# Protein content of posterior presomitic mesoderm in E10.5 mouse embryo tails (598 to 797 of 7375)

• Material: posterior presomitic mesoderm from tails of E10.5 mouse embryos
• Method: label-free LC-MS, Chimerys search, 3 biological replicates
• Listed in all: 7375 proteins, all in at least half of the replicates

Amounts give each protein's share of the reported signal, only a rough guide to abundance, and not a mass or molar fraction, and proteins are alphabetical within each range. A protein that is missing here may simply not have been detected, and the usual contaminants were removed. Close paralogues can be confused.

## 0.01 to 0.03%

| Gene | Accession | Protein |
| --- | --- | --- |
| Abce1 | P61222 | ATP-binding cassette sub-family E member 1 |
| Abcf2 | Q99LE6 | ATP-binding cassette sub-family F member 2 |
| Acaca | Q5SWU9 | Acetyl-CoA carboxylase 1 |
| aco1 | Q8VDC3 | Aconitate hydratase |
| Actb | Q3UBP6 | Putative uncharacterized protein |
| Actl6a | Q505L1 | Actin-like 6A, isoform CRA_a |
| Adnp | Q9Z103 | Activity-dependent neuroprotector homeobox protein |
| Adprh | P54923 | ADP-ribosylhydrolase ARH1 |
| Afdn | Q9QZQ1 | Afadin |
| Aimp1 | Q3UZG4 | Aminoacyl tRNA synthase complex-interacting multifunctional protein 1 |
| Anxa6 | Q3UDK4 | Annexin |
| Ap1b1 | O35643 | AP-1 complex subunit beta-1 |
| Ap2a1 | P17426 | AP-2 complex subunit alpha-1 |
| Ap2b1 | Q5SWR1 | AP complex subunit beta |
| Apex1 | Q544Z7 | DNA-(apurinic or apyrimidinic site) lyase |
| Api5 | Q3UYQ4 | Putative uncharacterized protein |
| Atp5po | Q9DB20 | ATP synthase peripheral stalk subunit OSCP, mitochondrial |
| Atp6v1a | P50516 | V-type proton ATPase catalytic subunit A |
| Atxn2l | A0A0U1RPL0 | Ataxin-2-like protein |
| Bclaf1 | Q8K019 | Bcl-2-associated transcription factor 1 |
| Bsg | P18572 | Basigin |
| Calu | Q3TL33 | Putative uncharacterized protein |
| Capzb | Q923G3 | Capping protein (Actin filament) muscle Z-line, beta |
| Casp3 | P70677 | Caspase-3 |
| Cdc42 | P60766 | Cell division control protein 42 homolog |
| Cdc5l | Q6A068 | Cell division cycle 5-like protein |
| Cdv3 | Q4VAA2 | Protein CDV3 |
| Celf1 | A0A0R4J0T5 | CUG triplet repeat, RNA binding protein 1, isoform CRA_b |
| Chordc1 | Q9D1P4 | Cysteine and histidine-rich domain-containing protein 1 |
| Clic4 | Q9QYB1 | Chloride intracellular channel protein 4 |
| Copg1 | Q9QZE5 | Coatomer subunit gamma-1 |
| Cops4 | Q14AI7 | COP9 (Constitutive photomorphogenic) homolog, subunit 4 (Arabidopsis thaliana) |
| Coro1c | Q5PPQ7 | Coronin |
| Cotl1 | Q9CQI6 | Coactosin-like protein |
| Cox4i1 | P19783 | Cytochrome c oxidase subunit 4 isoform 1, mitochondrial |
| Csnk2a1 | Q60737 | Casein kinase II subunit alpha |
| Ctnnd1 | P30999 | Catenin delta-1 |
| Cul1 | Q9WTX6 | Cullin-1 |
| Cul4b | A2A432 | Cullin-4B |
| Dbi | Q4VWZ5 | Acyl-CoA-binding protein |
| Dctn1 | O08788 | Dynactin subunit 1 |
| Ddx19a | Q61655 | ATP-dependent RNA helicase DDX19A |
| Dkc1 | Q3TM67 | Putative uncharacterized protein |
| Dld | O08749 | Dihydrolipoyl dehydrogenase, mitochondrial |
| Dnm1l | Q3U4P3 | Putative uncharacterized protein |
| Dnmt3a | O88508 | DNA (cytosine-5)-methyltransferase 3A |
| Drg1 | P32233 | Developmentally-regulated GTP-binding protein 1 |
| Dynll1 | P63168 | Dynein light chain 1, cytoplasmic |
| Ebna1bp2 | Q9D903 | Probable rRNA-processing protein EBP2 |
| Echs1 | Q8BH95 | Enoyl-CoA hydratase, mitochondrial |
| Eif1ax | Q8BMJ3 | Eukaryotic translation initiation factor 1A, X-chromosomal |
| Eif3g | Q9Z1D1 | Eukaryotic translation initiation factor 3 subunit G |
| Eif4g2 | F7CBP1 | Eukaryotic translation initiation factor 4 gamma 2 |
| Eif5a2 | Q8BGY2 | Eukaryotic translation initiation factor 5A-2 |
| Eif5b | Q05D44 | Eukaryotic translation initiation factor 5B |
| Elob | P62869 | Elongin-B |
| Eloc | A0A087WNT1 | Elongin-C |
| Elp2 | Q91WG4 | Elongator complex protein 2 |
| Elp3 | Q9CZX0 | Elongator complex protein 3 |
| Epb41l3 | A7YY80 | 130kDa Protein 4.1B MEF cell isoform |
| Farsb | Q9WUA2 | Phenylalanine--tRNA ligase beta subunit |
| Fkbp1a | P26883 | Peptidyl-prolyl cis-trans isomerase FKBP1A |
| Fxr1 | Q61584 | RNA-binding protein FXR1 |
| G6pdx | Q00612 | Glucose-6-phosphate 1-dehydrogenase X |
| Gabarapl2 | P60521 | Gamma-aminobutyric acid receptor-associated protein-like 2 |
| Glo1 | Q9CPU0 | Lactoylglutathione lyase |
| Glod4 | Q9CPV4 | Glyoxalase domain-containing protein 4 |
| Gm10073 | E9Q3T0 | Uncharacterized protein |
| Gm20431 | E9PY39 | Predicted gene 20431 |
| Gnai2 | P08752 | Guanine nucleotide-binding protein G(i) subunit alpha-2 |
| Got1 | P05201 | Aspartate aminotransferase, cytoplasmic |
| Gstp1 | P19157 | Glutathione S-transferase P 1 |
| Hadha | Q8BMS1 | Trifunctional enzyme subunit alpha, mitochondrial |
| Hars | Q3UDH1 | Histidine--tRNA ligase, cytoplasmic |
| Hcfc1 | Q61191 | Host cell factor 1 |
| Hint1 | P70349 | Adenosine 5'-monophosphoramidase HINT1 |
| Hmga2 | Q6NSP9 | High mobility group protein HMGI-C |
| Hnrnpll | Q921F4 | Heterogeneous nuclear ribonucleoprotein L-like |
| Hnrnpr | Q3U8W9 | Heterogeneous nuclear ribonucleoprotein Q |
| Hsd17b10 | Q99N15 | 17beta-hydroxysteroid dehydrogenase type 10/short chain L-3-hydroxyacyl-CoA dehydrogenase |
| Hsd17b4 | P51660 | Peroxisomal multifunctional enzyme type 2 |
| Idh3a | A0A1L1STE6 | Isocitrate dehydrogenase |
| Idi1 | P58044 | Isopentenyl-diphosphate Delta-isomerase 1 |
| Ipo9 | Q91YE6 | Importin-9 |
| Iqgap1 | Q9JKF1 | Ras GTPase-activating-like protein IQGAP1 |
| Isyna1 | Q9JHU9 | Inositol-3-phosphate synthase 1 |
| Iws1 | Q8C1D8 | Protein IWS1 homolog |
| Jpt2 | Q6PGH2 | Jupiter microtubule associated homolog 2 |
| Kif15 | Q6P9L6 | Kinesin-like protein KIF15 |
| Krt18 | P05784 | Keratin, type I cytoskeletal 18 |
| Lama1 | P19137 | Laminin subunit alpha-1 |
| Lamc1 | F8VQJ3 | Laminin subunit gamma-1 |
| Ldhb | P16125 | L-lactate dehydrogenase B chain |
| Lrp1 | A0A0R4J0I9 | Low density lipoprotein receptor-related protein 1 |
| Macroh2a1 | Q9QZQ8 | Core histone macro-H2A.1 |
| Maged2 | Q9ER67 | Maged2 protein |
| Map4 | P27546 | Microtubule-associated protein 4 |
| Mapk1 | P63085 | Mitogen-activated protein kinase 1 |
| Mta2 | Q9R190 | Metastasis-associated protein MTA2 |
| Mtap | Q9CQ65 | S-methyl-5'-thioadenosine phosphorylase |
| Mtrex | Q9CZU3 | Exosome RNA helicase MTR4 |
| Myef2 | Q8C854 | Myelin expression factor 2 |
| Myo1b | Q7TQD7 | Myo1b protein |
| Nars1 | Q8BP47 | Asparagine--tRNA ligase, cytoplasmic |
| Ndufs1 | Q91VD9 | NADH-ubiquinone oxidoreductase 75 kDa subunit, mitochondrial |
| NID-2 | Q8CFA3 | Nidogen-2 |
| Nolc1 | E9Q5C9 | Nucleolar and coiled-body phosphoprotein 1 |
| Nop58 | Q6DFW4 | Nucleolar protein 58 |
| Npepps | Q11011 | Puromycin-sensitive aminopeptidase |
| Nrd1 | A2A9Q2 | Nardilysin, N-arginine dibasic convertase, NRD convertase 1 |
| Nt5dc2 | Q91X76 | 5'-nucleotidase domain containing 2 |
| Nup133 | Q8R0G9 | Nuclear pore complex protein Nup133 |
| Nup155 | Q80X48 | Nucleoporin 155 |
| Nup205 | Q6ZQG1 | MCG21756, isoform CRA_a |
| Nutf2 | P61971 | Nuclear transport factor 2 |
| Ogdh | Q60597 | 2-oxoglutarate dehydrogenase complex component E1 |
| Ogt | Q8CGY8 | UDP-N-acetylglucosamine--peptide N-acetylglucosaminyltransferase 110 kDa subunit |
| Ola1 | Q9CZ30 | Obg-like ATPase 1 |
| Otub1 | Q7TQI3 | Ubiquitin thioesterase OTUB1 |
| Oxsr1 | Q6P9R2 | Serine/threonine-protein kinase OSR1 |
| Pdap1 | B2RTB0 | PDGFA associated protein 1 |
| Pdcd6ip | Q9WU78 | Programmed cell death 6-interacting protein |
| Pdha1 | P35486 | Pyruvate dehydrogenase E1 component subunit alpha, somatic form, mitochondrial |
| Plaa | P27612 | Phospholipase A-2-activating protein |
| Polr2a | P08775 | DNA-directed RNA polymerase II subunit RPB1 |
| Polr2b | Q8CFI7 | DNA-directed RNA polymerase II subunit RPB2 |
| Ppat | Q3UGA8 | Amidophosphoribosyltransferase |
| Ppp2r1b | Q7TNP2 | Serine/threonine-protein phosphatase 2A 65 kDa regulatory subunit A beta isoform |
| Ppp2r2a | Q571J7 | Serine/threonine-protein phosphatase 2A 55 kDa regulatory subunit B |
| Prps1l3 | G3UXL2 | Phosphoribosyl pyrophosphate synthetase 1-like 3 |
| Prrc2c | Q3TLH4 | Protein PRRC2C |
| Psma2 | Q3UWT6 | Proteasome subunit alpha type |
| Psma5 | Q3TUX3 | Proteasome subunit alpha type |
| Psmb2 | Q9R1P3 | Proteasome subunit beta type-2 |
| Psmb7 | P70195 | Proteasome subunit beta type-7 |
| Psmd7 | P26516 | 26S proteasome non-ATPase regulatory subunit 7 |
| Pygb | Q3V3U0 | Alpha-1,4 glucan phosphorylase |
| Rab11b | A0A068BFR3 | RAS oncogene family protein |
| Rab1a | Q5SW88 | RAB1A, member RAS oncogene family |
| Rac1 | Q3TLP8 | Putative uncharacterized protein |
| Rad23b | P54728 | UV excision repair protein RAD23 homolog B |
| Ralgapb | A2ACC6 | Ral GTPase-activating protein subunit beta |
| Ranbp3 | Q9CT10 | Ran-binding protein 3 |
| Rbbp4 | Q60972 | Histone-binding protein RBBP4 |
| Rbm25 | B2RY56 | RNA-binding protein 25 |
| Rcn1 | Q05186 | Reticulocalbin-1 |
| Rnh1 | A0A1B0GSG5 | Ribonuclease inhibitor |
| Rpa1 | Q8VEE4 | Replication protein A 70 kDa DNA-binding subunit |
| Rpl22l1 | Q9D7S7 | Ribosomal protein eL22-like 1 |
| Rps15 | P62843 | Small ribosomal subunit protein uS19 |
| Rrp12 | Q6P5B0 | RRP12-like protein |
| Rsl1d1 | Q3UL54 | Putative uncharacterized protein |
| Rtn4 | Q99P72 | Reticulon-4 |
| Sarnp | B2RXM7 | SAP domain-containing ribonucleoprotein |
| Sart1 | Q9Z315 | U4/U6.U5 tri-snRNP-associated protein 1 |
| Sdhb | Q9CQA3 | Succinate dehydrogenase [ubiquinone] iron-sulfur subunit, mitochondrial |
| Sec31a | Q3UPL0 | Protein transport protein Sec31A |
| Septin7 | O55131 | Septin-7 |
| Sf1 | D3YZC9 | Splicing factor 1 |
| Sf3a3 | Q9D554 | Splicing factor 3A subunit 3 |
| Skp1 | Q3TL58 | Putative uncharacterized protein |
| Slc2a1 | P17809 | Solute carrier family 2, facilitated glucose transporter member 1 |
| Slc3a2 | P10852 | Amino acid transporter heavy chain SLC3A2 |
| Smu1 | Q3UKJ7 | WD40 repeat-containing protein SMU1 |
| Snrpa | Q62189 | U1 small nuclear ribonucleoprotein A |
| Snw1 | Q9CSN1 | SNW domain-containing protein 1 |
| Sugt1 | Q9CX34 | Protein SGT1 homolog |
| Sumo3 | Q9Z172 | Small ubiquitin-related modifier 3 |
| Supt5h | O55201 | Transcription elongation factor SPT5 |
| Tbca | Q5I0U7 | Tubulin-specific chaperone A |
| Tcerg1 | Q3TH57 | MCG127945, isoform CRA_a |
| Tcof1 | H3BL37 | Treacle protein |
| Tfrc | Q62351 | Transferrin receptor protein 1 |
| Tmem201 | A2A8U2 | Transmembrane protein 201 |
| Tmsb4x | P20065 | Thymosin beta-4 |
| Tnpo1 | Q8BFY9 | Transportin-1 |
| Tpm2 | A2AIM4 | Tropomyosin beta chain |
| Tpx2 | A2APB8 | Targeting protein for Xklp2 |
| Tubb2b | B2RSN3 | Tubulin beta chain |
| Txlna | Q3UD58 | Putative uncharacterized protein |
| U2af1 | Q14C24 | MCG14259, isoform CRA_a |
| U2af2 | P26369 | Splicing factor U2AF 65 kDa subunit |
| Ube2i | P63280 | SUMO-conjugating enzyme UBC9 |
| Ubfd1 | Q78JW9 | Ubiquitin domain-containing protein UBFD1 |
| Ubr4 | A2AN08 | E3 ubiquitin-protein ligase UBR4 |
| Ubtf | A2AWT5 | Nucleolar transcription factor 1 |
| Uchl1 | Q9R0P9 | Ubiquitin carboxyl-terminal hydrolase isozyme L1 |
| Uggt1 | Q6P5E4 | UDP-glucose:glycoprotein glucosyltransferase 1 |
| Unk | Q8BL48 | RING finger protein unkempt homolog |
| Uqcrc1 | Q3TIC8 | Putative uncharacterized protein |
| Uso1 | Q9Z1Z0 | General vesicular transport factor p115 |
| Usp14 | Q9JMA1 | Ubiquitin carboxyl-terminal hydrolase 14 |
| Usp47 | A0A1L1SV73 | Ubiquitin carboxyl-terminal hydrolase 47 |
| Usp7 | E9PXY8 | Ubiquitin carboxyl-terminal hydrolase 7 |
| Usp9x | P70398 | Ubiquitin carboxyl-terminal hydrolase 9X |
| Vdac3-ps1 | A0A140T8V3 | Uncharacterized protein |
| Vps35 | Q9EQH3 | Vacuolar protein sorting-associated protein 35 |
| Wars1 | Q3U6U7 | Putative uncharacterized protein |
| Xrn2 | Q9DBR1 | 5'-3' exoribonuclease 2 |
| Yars | A2A7S7 | Tyrosine--tRNA ligase |